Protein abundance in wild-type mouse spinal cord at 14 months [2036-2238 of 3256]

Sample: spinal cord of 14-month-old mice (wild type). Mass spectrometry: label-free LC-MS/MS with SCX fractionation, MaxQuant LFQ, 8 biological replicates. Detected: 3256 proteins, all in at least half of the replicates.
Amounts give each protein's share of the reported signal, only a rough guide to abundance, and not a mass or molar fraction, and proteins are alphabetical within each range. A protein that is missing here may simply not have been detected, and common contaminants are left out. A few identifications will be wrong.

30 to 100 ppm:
Acad8 Isobutyryl-CoA dehydrogenase, mitochondrial [Q9D7B6]
Acsl3 Fatty acid CoA ligase Acsl3 [Q9CZW4]
Adam11 Disintegrin and metalloproteinase domain-containing protein 11 [Q9R1V4]
Adrm1 Proteasomal ubiquitin receptor ADRM1 [Q9JKV1]
Agap1 Arf-GAP with GTPase, ANK repeat and PH domain-containing protein 1 [Q8BXK8]
Aldh1b1 Aldehyde dehydrogenase X, mitochondrial [Q9CZS1]
Apex1 DNA repair nuclease/redox regulator APEX1 [P28352]
Arcn1 Coatomer subunit delta [Q5XJY5]
Arfgap1 ADP-ribosylation factor GTPase-activating protein 1 [Q9EPJ9]
Arfgef2 Brefeldin A-inhibited guanine nucleotide-exchange protein 2 [A2A5R2]
Arhgap1 Rho GTPase-activating protein 1 [Q5FWK3]
Arhgef7 Rho guanine nucleotide exchange factor 7 [Q9ES28]
Armc6 Armadillo repeat-containing protein 6 [Q8BNU0]
Arpin Arpin [Q9D0A3]
Aspscr1 Tether containing UBX domain for GLUT4 [Q8VBT9]
Atp2a1 Sarcoplasmic/endoplasmic reticulum calcium ATPase 1 [Q8R429]
Atxn2 Ataxin-2 [O70305]
Atxn2l Ataxin-2-like protein [Q7TQH0]
Avl9 Late secretory pathway protein AVL9 homolog [Q80U56]
Baiap2 BAR/IMD domain-containing adapter protein 2 [Q8BKX1]
Bax Apoptosis regulator BAX [Q07813]
Bcr Breakpoint cluster region protein [Q6PAJ1]
Brsk2 BR serine/threonine kinase 2 [G3UWV4]
Cacnb4 Voltage-dependent L-type calcium channel subunit beta-4 [Q8R0S4]
Camsap3 Calmodulin-regulated spectrin-associated protein 3 [Q80VC9]
Carmil2 Capping protein, Arp2/3 and myosin-I linker protein 2 [Q3V3V9]
Ccar2 Cell cycle and apoptosis regulator protein 2 [Q8VDP4]
Cenpv Centromere protein V [Q9CXS4]
Clec2l C-type lectin domain family 2 member L [P0C7M9]
Clgn Calmegin [P52194]
Cluh Clustered mitochondria protein homolog [Q5SW19]
Coa3 Cytochrome c oxidase assembly factor 3 homolog, mitochondrial [Q9D2R6]
Coa7 Cytochrome c oxidase assembly factor 7 [Q921H9]
Col6a2 Collagen alpha-2(VI) chain [Q02788]
Coro2b Coronin-2B [Q8BH44]
Cpt2 Carnitine O-palmitoyltransferase 2, mitochondrial [P52825]
Crabp1 Cellular retinoic acid-binding protein 1 [P62965]
Ctnna1 Catenin alpha-1 [P26231]
Ctsl Procathepsin L [P06797]
Ctsz Cathepsin Z [Q9WUU7]
Daam1 Disheveled-associated activator of morphogenesis 1 [Q8BPM0]
Dbt Lipoamide acyltransferase component of branched-chain alpha-keto acid dehydrogenase complex, mitochondrial [P53395]
Dhrs7 Dehydrogenase/reductase SDR family member 7 [Q9CXR1]
Dip2c Dip2c protein [B2RQ71]
Dnaja3 DnaJ homolog subfamily A member 3, mitochondrial [Q99M87]
Dnajb1 DnaJ homolog subfamily B member 1 [Q9QYJ3]
Dnajc7 DnaJ homolog subfamily C member 7 [Q9QYI3]
Dnajc8 DnaJ homolog subfamily C member 8 [Q6NZB0]
Dpp10 Inactive dipeptidyl peptidase 10 [Q6NXK7]
Dtna Dystrobrevin alpha [Q9D2N4]
Eftud2 116 kDa U5 small nuclear ribonucleoprotein component [O08810]
Eif3h Eukaryotic translation initiation factor 3 subunit H [Q91WK2]
Eif3l Eukaryotic translation initiation factor 3 subunit L [Q8QZY1]
Epb41 Protein 4.1 [P48193]
Eps15 Epidermal growth factor receptor substrate 15 [P42567]
Ermp1 Endoplasmic reticulum metallopeptidase 1 [Q3UVK0]
Etf1 Eukaryotic peptide chain release factor subunit 1 [Q8BWY3]
Exoc7 Exocyst complex component 7 [O35250]
Ezr Ezrin [P26040]
FAM120A Constitutive coactivator of PPAR-gamma-like protein 1 [Q6A0A9]
Farsb Phenylalanine--tRNA ligase beta subunit [Q9WUA2]
Fdxr NADPH:adrenodoxin oxidoreductase, mitochondrial [Q61578]
Fkbp8 Peptidyl-prolyl cis-trans isomerase FKBP8 [O35465]
Fn1 Fibronectin [B7ZNJ1]
Frmd8 FERM domain-containing protein 8 [Q3UFK8]
Fsd1l FSD1-like protein [Q8BYN5]
Gab1 GRB2-associated-binding protein 1 [Q9QYY0]
Gak Cyclin-G-associated kinase [Q99KY4]
Gfm1 Elongation factor G, mitochondrial [Q8K0D5]
Gga1 ADP-ribosylation factor-binding protein GGA1 [Q8R0H9]
Ggps1 Geranylgeranyl pyrophosphate synthase [Q9WTN0]
Git1 ARF GTPase-activating protein GIT1 [Q68FF6]
Gnaz Guanine nucleotide-binding protein G(z) subunit alpha [O70443]
Gpcpd1 Glycerophosphocholine phosphodiesterase GPCPD1 [Q8C0L9]
Gria4 Glutamate receptor [G5E863]
Hip1r Huntingtin-interacting protein 1-related protein [Q9JKY5]
Hmgn2 Non-histone chromosomal protein HMG-17 [P09602]
Hnrnpa0 Heterogeneous nuclear ribonucleoprotein A0 [Q9CX86]
Hnrnph3 Heterogeneous nuclear ribonucleoprotein H3 [D3YWT1]
Huwe1 E3 ubiquitin-protein ligase HUWE1 [Q7TMY8]
Ide Insulin-degrading enzyme [Q9JHR7]
Ighg2c Ig gamma-2A chain C region secreted form [P01864]
Impdh2 Inosine-5'-monophosphate dehydrogenase 2 [P24547]
Inpp4a Inositol polyphosphate-4-phosphatase type I A [Q9EPW0]
Inpp5a Inositol polyphosphate-5-phosphatase A [Q7TNC9]
Ipo5 Importin-5 [Q8BKC5]
Ipo9 Importin-9 [Q91YE6]
Itch E3 ubiquitin-protein ligase Itchy [Q8C863]
Itgb1 Integrin beta-1 [P09055]
Kpna3 Importin subunit alpha-4 [O35344]
Lactb Serine beta-lactamase-like protein LACTB, mitochondrial [Q9EP89]
Lama5 Laminin subunit alpha-5 [Q61001]
Lamp2 Lysosome-associated membrane glycoprotein 2 [P17047]
Lamtor1 Ragulator complex protein LAMTOR1 [Q9CQ22]
Limk1 LIM domain kinase 1 [P53668]
Lsm2 U6 snRNA-associated Sm-like protein LSm2 [O35900]
Macrod1 ADP-ribose glycohydrolase MACROD1 [Q922B1]
Mapk9 Mitogen-activated protein kinase 9 [Q9WTU6]
Mark1 Serine/threonine-protein kinase MARK1 [Q8VHJ5]
Mark3 MAP/microtubule affinity-regulating kinase 3 [Q03141]
Mars1 Methionine--tRNA ligase, cytoplasmic [Q68FL6]
Mast1 Microtubule-associated serine/threonine-protein kinase 1 [Q9R1L5]
Mrps23 Small ribosomal subunit protein mS23 [Q8VE22]
Mtarc2 Mitochondrial amidoxime reducing component 2 [Q922Q1]
Mtx3 Metaxin [D3YTP3]
Myef2 Myelin expression factor 2 [Q8C854]
Myl1 Myosin light chain 1/3, skeletal muscle isoform [P05977]
Neo1 Neogenin [P97798]
Nid2 Nidogen-2 [O88322]
Nova2 RNA-binding protein Nova-2 [A0A1W2P872]
Nrxn1 Neurexin-1 [Q9CS84]
Nt5c2 Cytosolic purine 5'-nucleotidase [Q3V1L4]
Nt5dc3 5'-nucleotidase domain-containing protein 3 [Q3UHB1]
Osbpl2 Oxysterol-binding protein-related protein 2 [Q8BX94]
Oxsm 3-oxoacyl-[acyl-carrier-protein] synthase, mitochondrial [Q9D404]
P01843 Ig lambda-1 chain C region
Pacs2 Phosphofurin acidic cluster sorting protein 2 [Q3V3Q7]
Paip1 Polyadenylate-binding protein-interacting protein 1 [Q8VE62]
Pde1b Dual specificity calcium/calmodulin-dependent 3',5'-cyclic nucleotide phosphodiesterase 1B [Q01065]
Pdlim1 PDZ and LIM domain protein 1 [O70400]
Pdp1 [Pyruvate dehydrogenase [acetyl-transferring]]-phosphatase 1, mitochondrial [Q3UV70]
Pfas Phosphoribosylformylglycinamidine synthase [Q5SUR0]
Pgm3 Phosphoacetylglucosamine mutase [Q9CYR6]
Pgm5 Phosphoglucomutase-like protein 5 [Q8BZF8]
Pitpnb Phosphatidylinositol transfer protein beta isoform [P53811]
Pkia cAMP-dependent protein kinase inhibitor alpha [P63248]
Plaa Phospholipase A-2-activating protein [P27612]
Plg Plasminogen [P20918]
Pllp Plasmolipin [Q9DCU2]
Pls1 Plastin-1 [Q3V0K9]
Ppfia3 Liprin-alpha-3 [P60469]
Ppm1b Protein phosphatase 1B [Q99NF7]
Ppm1f Protein phosphatase 1F [Q8CGA0]
Ppm1g Protein phosphatase 1G [Q61074]
Ppp1ca Serine/threonine-protein phosphatase PP1-alpha catalytic subunit [P62137]
Preb Guanine nucleotide-exchange factor SEC12 [Q9WUQ2]
Prkaa1 5'-AMP-activated protein kinase catalytic subunit alpha-1 [Q5EG47]
Prkce Protein kinase C epsilon type [P16054]
Prrt3 Proline-rich transmembrane protein 3 [Q6PE13]
Psd3 PH and SEC7 domain-containing protein 3 [Q2PFD7]
Ptbp2 Polypyrimidine tract-binding protein 2 [Q91Z31]
Ptpn23 Tyrosine-protein phosphatase non-receptor type 23 [Q6PB44]
Pycr2 Pyrroline-5-carboxylate reductase 2 [Q922Q4]
Rab8a Ras-related protein Rab-8A [P55258]
Rae1 mRNA export factor [Q8C570]
Ranbp2 E3 SUMO-protein ligase RanBP2 [Q9ERU9]
Rasa3 Ras GTPase-activating protein 3 [Q60790]
Rasgrf1 Ras-specific guanine nucleotide-releasing factor 1 [P27671]
Rasgrf2 Ras-specific guanine nucleotide-releasing factor 2 [P70392]
Rbbp4 Histone-binding protein RBBP4 [Q60972]
Rbbp9 Serine hydrolase RBBP9 [O88851]
Rdh11 Retinol dehydrogenase 11 [Q9QYF1]
Reps2 RalBP1-associated Eps domain-containing protein 2 [Q80XA6]
Rfk Riboflavin kinase [Q8CFV9]
Rftn1 Raftlin [Q6A0D4]
Rgs10 Regulator of G-protein signaling 10 [Q9CQE5]
Rnmt mRNA cap guanine-N(7) methyltransferase [Q9D0L8]
Rragc/Rragd Ras-related GTP-binding protein C [Q99K70]
Safb Scaffold attachment factor B1 [D3YXK2]
Sar1a Small COPII coat GTPase SAR1A [P36536]
Sardh Sarcosine dehydrogenase, mitochondrial [Q99LB7]
Sbf1 Myotubularin-related protein 5 [Q6ZPE2]
Sdcbp Syntenin-1 [O08992]
Sf3a1 Splicing factor 3A subunit 1 [Q8K4Z5]
Sf3b2 Splicing factor 3B subunit 2 [Q3UJB0]
Slc25a10 Mitochondrial dicarboxylate carrier [Q9QZD8]
Slc8a2 Sodium/calcium exchanger 2 [Q8K596]
Slc9a3r2 Na(+)/H(+) exchange regulatory cofactor NHE-RF [Q6NS54]
Smap2 Stromal membrane-associated protein 2 [Q7TN29]
Snap23 Synaptosomal-associated protein 23 [O09044]
Snrnp70 U1 small nuclear ribonucleoprotein 70 kDa [Q62376]
Snrpa U1 small nuclear ribonucleoprotein A [Q62189]
Snrpb/Snrpn Small nuclear ribonucleoprotein-associated protein B [P27048]
Specc1 Cytospin-B [Q5SXY1]
Srprb Signal recognition particle receptor subunit beta [P47758]
Srrm2 Serine/arginine repetitive matrix protein 2 [Q8BTI8]
Srsf7 Serine/arginine-rich splicing factor 7 [Q8BL97]
Stim1 Stromal interaction molecule 1 [P70302]
Stub1 E3 ubiquitin-protein ligase CHIP [Q9WUD1]
Syngr1 Synaptogyrin-1 [O55100]
Synrg Synergin gamma [Q5SV85]
Syt12 Synaptotagmin-12 [Q920N7]
Tacc1 Transforming acidic coiled-coil-containing protein 1 [Q6Y685]
Tbcel Tubulin-specific chaperone cofactor E-like protein [Q8C5W3]
Tcea1 Transcription elongation factor A protein 1 [P10711]
Thrap3 Thyroid hormone receptor-associated protein 3 [Q569Z6]
Tmed9 Transmembrane emp24 domain-containing protein 9 [Q99KF1]
Tnik Traf2 and NCK-interacting protein kinase [P83510]
Tns3 Tensin-3 [Q5SSZ5]
Tom1 Target of Myb1 membrane trafficking protein [O88746]
Trnt1 CCA tRNA nucleotidyltransferase 1, mitochondrial [Q8K1J6]
Tspan2 Tetraspanin-2 [Q922J6]
Ttc7b Tetratricopeptide repeat protein 7B [E9Q6P5]
Txnrd2 Thioredoxin reductase 2, mitochondrial [Q9JLT4]
Ube2k Ubiquitin-conjugating enzyme E2 K [P61087]
Ubqln4 Ubiquilin-4 [Q99NB8]
Uchl5 Ubiquitin carboxyl-terminal hydrolase isozyme L5 [Q9WUP7]
Uggt1 UDP-glucose:glycoprotein glucosyltransferase 1 [Q6P5E4]
Uqcc1 Ubiquinol-cytochrome c reductase complex assembly factor 1 [Q9CWU6]
Usp15 Ubiquitin carboxyl-terminal hydrolase 15 [Q8R5H1]
Usp7 Ubiquitin carboxyl-terminal hydrolase 7 [Q6A4J8]
Wdfy3 WD repeat and FYVE domain-containing protein 3 [Q6VNB8]
Wipi2 WD repeat domain phosphoinositide-interacting protein 2 [Q80W47]